## Stress granule proximity proteome versus general cytoplasm in arsenate-stressed human U2OS cells (DMSO control)

Human U2OS osteosarcoma cells carried tetracycline-inducible APEX peroxidase fused either to G3BP1, a core scaffold of stress granules, or to a nuclear export signal that labels the cytoplasm at large. Cells received DMSO as a carrier control and were stressed with sodium arsenate. Biotin-phenol and a brief hydrogen peroxide pulse then let APEX biotinylate proteins within roughly 20 nanometres of the bait. Biotinylated proteins were captured on streptavidin beads and quantified label-free, comparing G3BP1-APEX with the cytoplasmic NES-APEX background.

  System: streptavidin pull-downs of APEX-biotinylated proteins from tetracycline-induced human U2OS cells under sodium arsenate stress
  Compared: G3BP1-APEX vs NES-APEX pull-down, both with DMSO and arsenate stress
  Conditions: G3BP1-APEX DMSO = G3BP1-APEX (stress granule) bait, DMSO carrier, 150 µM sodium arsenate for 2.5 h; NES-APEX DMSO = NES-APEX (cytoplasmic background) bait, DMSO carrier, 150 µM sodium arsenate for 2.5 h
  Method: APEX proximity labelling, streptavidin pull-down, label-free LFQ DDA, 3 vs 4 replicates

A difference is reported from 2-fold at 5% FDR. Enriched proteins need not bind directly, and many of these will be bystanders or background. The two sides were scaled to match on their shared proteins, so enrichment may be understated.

Of 2647 proteins compared, 197 were enriched.

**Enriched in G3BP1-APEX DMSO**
symbol	protein	fold_change
HNRNPA2B1	Heterogeneous nuclear ribonucleoproteins A2/B1	14-fold
HNRNPDL	Heterogeneous nuclear ribonucleoprotein D-like	13-fold
HNRNPH3	Heterogeneous nuclear ribonucleoprotein H3	10-fold
MARF1	Meiosis regulator and mRNA stability factor 1	9.7-fold
RBM38/RBM24	RNA-binding protein 38	9.6-fold
HNRNPAB	Heterogeneous nuclear ribonucleoprotein A/B	8.8-fold
BACH1	Transcription regulator protein BACH1	8.4-fold
TAF15	TATA-binding protein-associated factor 2N	8.4-fold
G3BP1	Ras GTPase-activating protein-binding protein 1	8.2-fold
USP14	Ubiquitin carboxyl-terminal hydrolase 14	7.9-fold
EIF4G3	Eukaryotic translation initiation factor 4 gamma 3	7.7-fold
FUS	RNA-binding protein FUS	7.6-fold
DAZAP1	DAZ-associated protein 1	7.6-fold
UBAP2L	Ubiquitin-associated protein 2-like	7-fold
PCNT	Pericentrin	6.8-fold
RALY	RNA-binding protein Raly	6.4-fold
LSM12	Protein LSM12	6.1-fold
EWSR1	RNA-binding protein EWS	5.9-fold
CRYAB	Alpha-crystallin B chain	5.8-fold
FXR2	RNA-binding protein FXR2	5.3-fold
RCC2	Protein RCC2	5.2-fold
RBMS3	RNA-binding motif, single-stranded-interacting protein 3	5.2-fold
CIRBP	Cold-inducible RNA-binding protein	5.2-fold
YTHDF3	YTH domain-containing family protein 3	5.1-fold
YTHDF2	YTH domain-containing family protein 2	5-fold
HNRNPA1/HNRNPA1L2	Heterogeneous nuclear ribonucleoprotein A1	4.7-fold
TYMS	Thymidylate synthase	4.6-fold
ATXN2L	Ataxin-2-like protein	4.5-fold
SHMT2	Serine hydroxymethyltransferase, mitochondrial	4.4-fold
HNRNPD	Heterogeneous nuclear ribonucleoprotein D0	4.3-fold
RCN1	Reticulocalbin-1	4.3-fold
H4C1	Histone H4	4.2-fold
PUM1	Pumilio homolog 1	4.2-fold
TIAL1	Nucleolysin TIAR	4.2-fold
CAPRIN1	Caprin-1	4.2-fold
RBMS1	RNA-binding motif, single-stranded-interacting protein 1	4.2-fold
PARP10	Protein mono-ADP-ribosyltransferase PARP10	4.2-fold
MOV10	Helicase MOV-10	4.1-fold
DKC1	H/ACA ribonucleoprotein complex subunit DKC1	4-fold
HNRNPR	Heterogeneous nuclear ribonucleoprotein R	3.9-fold
TNRC6A	Trinucleotide repeat-containing gene 6A protein	3.9-fold
PUS1	Pseudouridylate synthase 1 homolog	3.9-fold
NUFIP2	FMR1-interacting protein NUFIP2	3.9-fold
CBS	Cystathionine beta-synthase	3.9-fold
RBMS2	RNA-binding motif, single-stranded-interacting protein 2	3.8-fold
TIA1	Cytotoxic granule associated RNA binding protein TIA1	3.8-fold
USP10	Ubiquitin carboxyl-terminal hydrolase 10	3.7-fold
YTHDF1	YTH domain-containing family protein 1	3.7-fold
MCRIP1	Mapk-regulated corepressor-interacting protein 1	3.7-fold
CELF1	CUGBP Elav-like family member 1	3.7-fold
FMR1	Fragile X messenger ribonucleoprotein 1	3.7-fold
FUBP1	Far upstream element-binding protein 1	3.6-fold
DLAT	Dihydrolipoyllysine-residue acetyltransferase component of pyruvate dehydrogenase complex, mitochondrial	3.6-fold
PDHB	Pyruvate dehydrogenase E1 component subunit beta, mitochondrial	3.5-fold
DPH2	2-(3-amino-3-carboxypropyl)histidine synthase subunit 2	3.4-fold
FXR1	RNA-binding protein FXR1	3.4-fold
TOR4A	Torsin-4A	3.4-fold
LARP4	La-related protein 4	3.4-fold
PARP14	Protein mono-ADP-ribosyltransferase PARP14	3.3-fold
PTBP3	Polypyrimidine tract-binding protein 3	3.3-fold
HNRNPH2	Heterogeneous nuclear ribonucleoprotein H2	3.3-fold
RBMX	RNA-binding motif protein, X chromosome	3.3-fold
HELZ2	3'-5' exoribonuclease HELZ2	3.3-fold
H3C15/H3-3A/H3C1/…	Histone H3.2	3.3-fold
PUM2	Pumilio homolog 2	3.2-fold
KTI12	Protein KTI12 homolog	3.2-fold
R3HDM2	R3H domain-containing protein 2	3.2-fold
PARP12	Protein mono-ADP-ribosyltransferase PARP12	3.1-fold
RBM3	RNA-binding protein 3	3.1-fold
FUBP3	Far upstream element-binding protein 3	3.1-fold
UBAP2	Ubiquitin-associated protein 2	3-fold
TNS2	Tensin-2	3-fold
ILF3	Interleukin enhancer-binding factor 3	3-fold
HP1BP3	Heterochromatin protein 1-binding protein 3	3-fold
YBX3	Y-box-binding protein 3	3-fold
CDK6	Cyclin-dependent kinase 6	2.9-fold
IGF2BP2	Insulin-like growth factor 2 mRNA-binding protein 2	2.9-fold
PDHX	Pyruvate dehydrogenase protein X component, mitochondrial	2.8-fold
RELB	Transcription factor RelB	2.8-fold
PABPC1	Polyadenylate-binding protein 1	2.8-fold
HNRNPUL1	Heterogeneous nuclear ribonucleoprotein U-like protein 1	2.8-fold
MBNL1	Muscleblind-like protein 1	2.7-fold
NOSIP	Nitric oxide synthase-interacting protein	2.7-fold
SON	Protein SON	2.7-fold
POLE3	DNA polymerase epsilon subunit 3	2.7-fold
DLST	Dihydrolipoyllysine-residue succinyltransferase component of 2-oxoglutarate dehydrogenase complex, mitochondrial	2.7-fold
FAT1	Protocadherin Fat 1	2.7-fold
DDX21	Nucleolar RNA helicase 2	2.6-fold
CPEB4	Cytoplasmic polyadenylation element-binding protein 4	2.6-fold
UBE2I	SUMO-conjugating enzyme UBC9	2.6-fold
SYNCRIP	Heterogeneous nuclear ribonucleoprotein Q	2.6-fold
ILF2	Interleukin enhancer-binding factor 2	2.6-fold
DCP1A	mRNA-decapping enzyme 1A	2.6-fold
PDCD6	Programmed cell death protein 6	2.6-fold
OTUD4	OTU domain-containing protein 4	2.6-fold
DCTPP1	dCTP pyrophosphatase 1	2.5-fold
AP5Z1	AP-5 complex subunit zeta-1	2.5-fold
ADI1	Acireductone dioxygenase	2.5-fold
ELAVL1	ELAV-like protein 1	2.5-fold
PRAG1	Inactive tyrosine-protein kinase PRAG1	2.5-fold
MTPAP	Poly(A) RNA polymerase, mitochondrial	2.5-fold
PABPC4	Polyadenylate-binding protein 4	2.5-fold
LARP4B	La-related protein 4B	2.5-fold
MVP	Major vault protein	2.5-fold
MKRN2	E3 ubiquitin-protein ligase makorin-2	2.4-fold
SECISBP2	Selenocysteine insertion sequence-binding protein 2	2.4-fold
MEX3A	RNA-binding protein MEX3A	2.4-fold
DHX9	ATP-dependent RNA helicase A	2.4-fold
MEX3B	RNA-binding protein MEX3B	2.4-fold
RSL1D1	Ribosomal L1 domain-containing protein 1	2.4-fold
RABEP2	Rab GTPase-binding effector protein 2	2.4-fold
DTX3L	E3 ubiquitin-protein ligase DTX3L	2.4-fold
HNRNPH1	Heterogeneous nuclear ribonucleoprotein H	2.4-fold
ACACA	Acetyl-CoA carboxylase 1	2.4-fold
H1-2	Histone H1.2	2.4-fold
JPT2	Jupiter microtubule associated homolog 2	2.4-fold
PDHA1	Pyruvate dehydrogenase E1 component subunit alpha, somatic form, mitochondrial	2.4-fold
SRP9	Signal recognition particle 9 kDa protein	2.4-fold
TRAF7	E3 ubiquitin-protein ligase TRAF7	2.4-fold
TNFAIP3	Tumor necrosis factor alpha-induced protein 3	2.4-fold
LSM14B	Protein LSM14 homolog B	2.4-fold
HNRNPA3	Heterogeneous nuclear ribonucleoprotein A3	2.3-fold
AGO2	Protein argonaute-2	2.3-fold
SMC3	Structural maintenance of chromosomes protein 3	2.3-fold
MEX3D	RNA-binding protein MEX3D	2.3-fold
SQSTM1	Sequestosome-1	2.3-fold
LGALS8	Galectin-8	2.3-fold
COIL	Coilin	2.3-fold
RC3H1	Roquin-1	2.3-fold
NOP10	H/ACA ribonucleoprotein complex subunit 3	2.3-fold
L1RE1	LINE-1 retrotransposable element ORF1 protein	2.3-fold
NFKBIE	NF-kappa-B inhibitor epsilon	2.3-fold
EDRF1	Erythroid differentiation-related factor 1	2.3-fold
YBX1	Y-box-binding protein 1	2.2-fold
PARP4	Protein mono-ADP-ribosyltransferase PARP4	2.2-fold
TAOK2	Serine/threonine-protein kinase TAO2	2.2-fold
SNRPN/SNRPB	Small nuclear ribonucleoprotein-associated protein N	2.2-fold
FBL	rRNA 2'-O-methyltransferase fibrillarin	2.2-fold
HNRNPA0	Heterogeneous nuclear ribonucleoprotein A0	2.2-fold
PARP9	Protein mono-ADP-ribosyltransferase PARP9	2.2-fold
RPL35	Large ribosomal subunit protein uL29	2.2-fold
FAM98A	Protein FAM98A	2.2-fold
RPL35A	Large ribosomal subunit protein eL33	2.2-fold
HNRNPC	Heterogeneous nuclear ribonucleoproteins C1/C2	2.2-fold
RRS1	Ribosome biogenesis regulatory protein homolog	2.2-fold
DDX3X/DDX3Y	ATP-dependent RNA helicase DDX3X	2.2-fold
ZC3H7A	Zinc finger CCCH domain-containing protein 7A	2.2-fold
SND1	Staphylococcal nuclease domain-containing protein 1	2.2-fold
IGF2BP3	Insulin-like growth factor 2 mRNA-binding protein 3	2.1-fold
RPL10A	Large ribosomal subunit protein uL1	2.1-fold
SACS	Sacsin	2.1-fold
PELO	Protein pelota homolog	2.1-fold
PCCA	Propionyl-CoA carboxylase alpha chain, mitochondrial	2.1-fold
AGO3	Protein argonaute-3	2.1-fold
PPIH	Peptidyl-prolyl cis-trans isomerase H	2.1-fold
HELZ	Probable helicase with zinc finger domain	2.1-fold
NDC80	Kinetochore protein NDC80 homolog	2.1-fold
PRRC2C	Protein PRRC2C	2.1-fold
TSC2	Tuberin	2.1-fold
HNRNPM	Heterogeneous nuclear ribonucleoprotein M	2.1-fold
TRIM47	E3 ubiquitin-protein ligase TRIM47	2.1-fold
HSPB8	Heat shock protein beta-8	2.1-fold
RPL39P5/RPL39	Putative ribosomal protein eL39-like 5	2.1-fold
PCCB	Propionyl-CoA carboxylase beta chain, mitochondrial	2.1-fold
DDX6	Probable ATP-dependent RNA helicase DDX6	2.1-fold
EFTUD2	116 kDa U5 small nuclear ribonucleoprotein component	2-fold
FNDC3B	Fibronectin type III domain-containing protein 3B	2-fold
KDM2A	Lysine-specific demethylase 2A	2-fold
PSMA5	Proteasome subunit alpha type-5	2-fold
MTDH	Protein LYRIC	2-fold
NDUFS1	NADH-ubiquinone oxidoreductase 75 kDa subunit, mitochondrial	2-fold
PRRC2A	Protein PRRC2A	2-fold
EIF4A1	Eukaryotic initiation factor 4A-I	2-fold
PTBP1	Polypyrimidine tract-binding protein 1	2-fold
PYGB	Glycogen phosphorylase, brain form	2-fold
RPS10	Small ribosomal subunit protein eS10	2-fold
LSM14A	Protein LSM14 homolog A	2-fold
RRBP1	Ribosome-binding protein 1	2-fold
TELO2	Telomere length regulation protein TEL2 homolog	2-fold

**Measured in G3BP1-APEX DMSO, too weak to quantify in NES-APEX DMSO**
gene	protein_name	replicates_detected
IGF2BP1	Insulin-like growth factor 2 mRNA-binding protein 1	3/3
TRAF1	TNF receptor-associated factor 1	3/3
MSI1	RNA-binding protein Musashi homolog 1	3/3
ACOT7	Cytosolic acyl coenzyme A thioester hydrolase	3/3
CCN2	CCN family member 2	3/3
QKI	KH domain-containing RNA-binding protein QKI	3/3
TWNK	Twinkle mtDNA helicase	3/3
TRIML2	Probable E3 ubiquitin-protein ligase TRIML2	3/3
RBBP8	DNA endonuclease RBBP8	3/3
DCAF13	DDB1- and CUL4-associated factor 13	3/3
APOBEC3B	DNA dC->dU-editing enzyme APOBEC-3B	3/3
PPIF	Peptidyl-prolyl cis-trans isomerase F, mitochondrial	3/3
ARHGAP45	Rho GTPase-activating protein 45	3/3
C11orf68	UPF0696 protein C11orf68	3/3
UNKL	Putative E3 ubiquitin-protein ligase UNKL	3/3
MRPL45	Large ribosomal subunit protein mL45	3/3
HMGA1	High mobility group protein HMG-I/HMG-Y	3/3
SRSF10	Serine/arginine-rich splicing factor 10	3/3

The most enriched proteins are largely RNA-binding proteins with low-complexity domains, including hnRNP A2/B1, FUS, TAF15 and EWSR1, together with well-known granule components such as UBAP2L, ATXN2L, YTHDF2, YTHDF3, FXR2 and G3BP1 itself. Proximity labelling tags neighbours of the bait, so some enriched proteins may sit at the granule surface or associate transiently rather than being stable residents.